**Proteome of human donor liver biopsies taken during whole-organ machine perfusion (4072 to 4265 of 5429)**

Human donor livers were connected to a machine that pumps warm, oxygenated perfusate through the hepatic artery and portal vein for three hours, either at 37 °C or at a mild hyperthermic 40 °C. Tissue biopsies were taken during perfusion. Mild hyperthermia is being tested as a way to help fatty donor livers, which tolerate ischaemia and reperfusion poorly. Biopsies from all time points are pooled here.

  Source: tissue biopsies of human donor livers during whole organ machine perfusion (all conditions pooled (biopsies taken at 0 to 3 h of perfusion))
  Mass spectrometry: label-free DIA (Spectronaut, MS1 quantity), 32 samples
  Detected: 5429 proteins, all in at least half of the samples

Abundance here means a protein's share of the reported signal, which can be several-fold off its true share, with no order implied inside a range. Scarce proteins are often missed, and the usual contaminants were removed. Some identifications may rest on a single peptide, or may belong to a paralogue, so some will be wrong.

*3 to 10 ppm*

| Gene | Protein name |
| --- | --- |
| ABCF2 | ATP-binding cassette sub-family F member 2 |
| ABHD17B | Alpha/beta hydrolase domain-containing protein 17B |
| ACSS1 | Acetyl-coenzyme A synthetase 2-like, mitochondrial |
| ADA2 | Adenosine deaminase 2 |
| AHCYL2 | Adenosylhomocysteinase 3 |
| AKAP9 | A-kinase anchor protein 9 |
| ALDH3A1 | Aldehyde dehydrogenase, dimeric NADP-preferring |
| ALG9 | Alpha-1,2-mannosyltransferase ALG9 |
| ANKRD13A | Ankyrin repeat domain-containing protein 13A |
| AP1G2 | AP-1 complex subunit gamma-like 2 |
| APOL6 | Apolipoprotein L6 |
| AQR | RNA helicase aquarius |
| ARIH2 | E3 ubiquitin-protein ligase ARIH2 |
| ARVCF | Splicing regulator ARVCF |
| ASH2L | Set1/Ash2 histone methyltransferase complex subunit ASH2 |
| ATR | Serine/threonine-protein kinase ATR |
| B4GAT1 | Beta-1,4-glucuronyltransferase 1 |
| BPI | Bactericidal permeability-increasing protein |
| BTN2A1 | Butyrophilin subfamily 2 member A1 |
| C2CD5 | C2 domain-containing protein 5 |
| CACFD1 | Calcium channel flower homolog |
| CCDC69 | Coiled-coil domain-containing protein 69 |
| CDA | Cytidine deaminase |
| CDK9 | Cyclin-dependent kinase 9 |
| CERS4 | Ceramide synthase 4 |
| CLASP1 | CLIP-associating protein 1 |
| CLCN7 | H(+)/Cl(-) exchange transporter 7 |
| CLDND1 | Claudin domain-containing protein 1 |
| CLTB | Clathrin light chain B |
| CNNM3 | Metal transporter CNNM3 |
| COG2 | Conserved oligomeric Golgi complex subunit 2 |
| COL1A2 | Collagen alpha-2(I) chain |
| COQ10A | Coenzyme Q-binding protein COQ10 homolog A, mitochondrial |
| CRNKL1 | Crooked neck-like protein 1 |
| DDX47 | Probable ATP-dependent RNA helicase DDX47 |
| DEGS1 | Sphingolipid delta(4)-desaturase DES1 |
| DHRS13 | Dehydrogenase/reductase SDR family member 13 |
| DHX36 | ATP-dependent DNA/RNA helicase DHX36 |
| DPEP2 | Dipeptidase 2 |
| DST | Dystonin |
| DTNB | Dystrobrevin beta |
| EIF1AY | Eukaryotic translation initiation factor 1A, Y-chromosomal |
| EIF4E2 | Eukaryotic translation initiation factor 4E type 2 |
| ENAH | Protein enabled homolog |
| ENY2 | Transcription and mRNA export factor ENY2 |
| FAM136A | Protein FAM136A |
| FAM8A1 | Protein FAM8A1 |
| FBLIM1 | Filamin-binding LIM protein 1 |
| FIS1 | Mitochondrial fission 1 protein |
| FOCAD | Focadhesin |
| GABARAPL2 | Gamma-aminobutyric acid receptor-associated protein-like 2 |
| GALNT1 | Polypeptide N-acetylgalactosaminyltransferase 1 |
| GET4 | Golgi to ER traffic protein 4 homolog |
| GGPS1 | Geranylgeranyl pyrophosphate synthase |
| GOLGA7 | Golgin subfamily A member 7 |
| GPAT3 | Glycerol-3-phosphate acyltransferase 3 |
| HAT1 | Histone acetyltransferase type B catalytic subunit |
| HEMGN | Hemogen |
| HEPACAM | Hepatic and glial cell adhesion molecule |
| HIGD1A | HIG1 domain family member 1A, mitochondrial |
| HIP1 | Huntingtin-interacting protein 1 |
| HNF4A | Hepatocyte nuclear factor 4-alpha |
| HSP90AA4P | Putative heat shock protein HSP 90-alpha A4 |
| HSPA14 | Heat shock 70 kDa protein 14 |
| IFIT5 | Interferon-induced protein with tetratricopeptide repeats 5 |
| IMPACT | Protein IMPACT |
| INHBE | Inhibin beta E chain |
| INPP5A | Inositol polyphosphate-5-phosphatase A |
| ISG20 | Interferon-stimulated gene 20 kDa protein |
| ITFG2 | KICSTOR complex protein ITFG2 |
| ITGA6 | Integrin alpha-6 |
| ITGAL | Integrin alpha-L |
| ITGB3 | Integrin beta-3 |
| ITGB5 | Integrin beta-5 |
| ITPK1 | Inositol-tetrakisphosphate 1-kinase |
| JUNB | Transcription factor JunB |
| KCNAB2 | Voltage-gated potassium channel subunit beta-2 |
| LLGL1 | Lethal(2) giant larvae protein homolog 1 |
| LRRC8C | Volume-regulated anion channel subunit LRRC8C |
| LRRC8D | Volume-regulated anion channel subunit LRRC8D |
| MAD1L1 | Mitotic spindle assembly checkpoint protein MAD1 |
| MANBA | Beta-mannosidase |
| MAPKAPK2 | MAP kinase-activated protein kinase 2 |
| MCM4 | DNA replication licensing factor MCM4 |
| MDN1 | Midasin |
| MEAK7 | MTOR-associated protein MEAK7 |
| MED1 | Mediator of RNA polymerase II transcription subunit 1 |
| MELTF | Melanotransferrin |
| MRPS9 | Small ribosomal subunit protein uS9m |
| MSR1 | Macrophage scavenger receptor types I and II |
| MSTO1 | Protein misato homolog 1 |
| MTMR1 | Phosphatidylinositol-3-phosphate phosphatase MTMR1 |
| MTMR10 | Myotubularin-related protein 10 |
| NAT1 | Arylamine N-acetyltransferase 1 |
| NCF2 | Neutrophil cytosol factor 2 |
| NEMF | Ribosome quality control complex subunit NEMF |
| NFKB2 | Nuclear factor NF-kappa-B p100 subunit |
| NID2 | Nidogen-2 |
| NISCH | Nischarin |
| NOL6 | Nucleolar protein 6 |
| NPR1 | Atrial natriuretic peptide receptor 1 |
| NQO1 | NAD(P)H dehydrogenase [quinone] 1 |
| NRG2 | Pro-neuregulin-2, membrane-bound isoform |
| NUBPL | Iron-sulfur cluster transfer protein NUBPL |
| NUP54 | Nucleoporin p54 |
| OSBPL2 | Oxysterol-binding protein-related protein 2 |
| OVCA2 | Esterase OVCA2 |
| PAWR | PRKC apoptosis WT1 regulator protein |
| PCSK6 | Proprotein convertase subtilisin/kexin type 6 |
| PDLIM3 | PDZ and LIM domain protein 3 |
| PES1 | Pescadillo homolog |
| PIK3R4 | Phosphoinositide 3-kinase regulatory subunit 4 |
| PLA2G2A | Phospholipase A2, membrane associated |
| PLCB2 | 1-phosphatidylinositol 4,5-bisphosphate phosphodiesterase beta-2 |
| PLCB3 | 1-phosphatidylinositol 4,5-bisphosphate phosphodiesterase beta-3 |
| PLEKHA5 | Pleckstrin homology domain-containing family A member 5 |
| PLIN1 | Perilipin-1 |
| PNPLA8 | Calcium-independent phospholipase A2-gamma |
| POFUT2 | GDP-fucose protein O-fucosyltransferase 2 |
| PPIC | Peptidyl-prolyl cis-trans isomerase C |
| PPIG | Peptidyl-prolyl cis-trans isomerase G |
| PPP6R1 | Serine/threonine-protein phosphatase 6 regulatory subunit 1 |
| PSME4 | Proteasome activator complex subunit 4 |
| PSMG1 | Proteasome assembly chaperone 1 |
| PTRHD1 | Putative peptidyl-tRNA hydrolase PTRHD1 |
| PUDP | Pseudouridine-5'-phosphatase |
| PYCARD | Apoptosis-associated speck-like protein containing a CARD |
| QRSL1 | Glutamyl-tRNA(Gln) amidotransferase subunit A, mitochondrial |
| RAB23 | Ras-related protein Rab-23 |
| RAI14 | Ankycorbin |
| RARRES2 | Retinoic acid receptor responder protein 2 |
| RELCH | RAB11-binding protein RELCH |
| RHPN2 | Rhophilin-2 |
| RNF20 | E3 ubiquitin-protein ligase BRE1A |
| RPP25L | Ribonuclease P protein subunit p25-like protein |
| SCYL3 | Protein-associating with the carboxyl-terminal domain of ezrin |
| SEC61G | Protein transport protein Sec61 subunit gamma |
| SELENOK | Selenoprotein K |
| SERINC1 | Serine incorporator 1 |
| SETD3 | Actin-histidine N-methyltransferase |
| SIGIRR | Single Ig IL-1-related receptor |
| SIGLEC7 | Sialic acid-binding Ig-like lectin 7 |
| SLC16A3 | Monocarboxylate transporter 4 |
| SLC23A1 | Solute carrier family 23 member 1 |
| SLC25A25 | Mitochondrial adenyl nucleotide antiporter SLC25A25 |
| SLC25A32 | Solute carrier family 25 member 32 |
| SLC25A40 | Mitochondrial glutathione transporter SLC25A40 |
| SLC2A3/SLC2A14 | Solute carrier family 2, facilitated glucose transporter member 3 |
| SLC2A9 | Solute carrier family 2, facilitated glucose transporter member 9 |
| SLC41A3 | Solute carrier family 41 member 3 |
| SLC9A7 | Sodium/hydrogen exchanger 7 |
| SMAD1 | Mothers against decapentaplegic homolog 1 |
| SMPD4 | Sphingomyelin phosphodiesterase 4 |
| SNX24 | Sorting nexin-24 |
| SP100 | Nuclear autoantigen Sp-100 |
| SPIN4 | Spindlin-4 |
| SPTLC2 | Serine palmitoyltransferase 2 |
| STAM | Signal transducing adapter molecule 1 |
| STAP2 | Signal-transducing adaptor protein 2 |
| STXBP1 | Syntaxin-binding protein 1 |
| SUMF1 | Formylglycine-generating enzyme |
| TANGO2 | Transport and Golgi organization protein 2 homolog |
| TBC1D4 | TBC1 domain family member 4 |
| TBCD | Tubulin-specific chaperone D |
| TCAF1 | TRPM8 channel-associated factor 1 |
| TJP3 | Tight junction protein ZO-3 |
| TMBIM1 | Protein lifeguard 3 |
| TMEM87B | Transmembrane protein 87B |
| TPK1 | Thiamine pyrophosphokinase 1 |
| TRAPPC1 | Trafficking protein particle complex subunit 1 |
| TRAPPC13 | Trafficking protein particle complex subunit 13 |
| TRIM26 | Tripartite motif-containing protein 26 |
| TRIM56 | E3 ubiquitin-protein ligase TRIM56 |
| TTN | Titin |
| TUBGCP2 | Gamma-tubulin complex component 2 |
| TYK2 | Non-receptor tyrosine-protein kinase TYK2 |
| UBAP2L | Ubiquitin-associated protein 2-like |
| UBIAD1 | UbiA prenyltransferase domain-containing protein 1 |
| UBR2 | E3 ubiquitin-protein ligase UBR2 |
| VIPR1 | Vasoactive intestinal polypeptide receptor 1 |
| VPS26C | Vacuolar protein sorting-associated protein 26C |
| VPS41 | Vacuolar protein sorting-associated protein 41 homolog |
| WDR43 | WD repeat-containing protein 43 |
| WIPI1 | WD repeat domain phosphoinositide-interacting protein 1 |
| WNK1 | Serine/threonine-protein kinase WNK1 |
| XRCC1 | DNA repair protein XRCC1 |
| ZBTB20 | Zinc finger and BTB domain-containing protein 20 |
| ZCCHC8 | Zinc finger CCHC domain-containing protein 8 |
| ZDHHC15 | Palmitoyltransferase ZDHHC15 |
| ZFAND6 | AN1-type zinc finger protein 6 |
| ZFYVE1 | Zinc finger FYVE domain-containing protein 1 |
| ZNF326 | DBIRD complex subunit ZNF326 |
| ZNF330 | Zinc finger protein 330 |
| ZYG11B | Protein zyg-11 homolog B |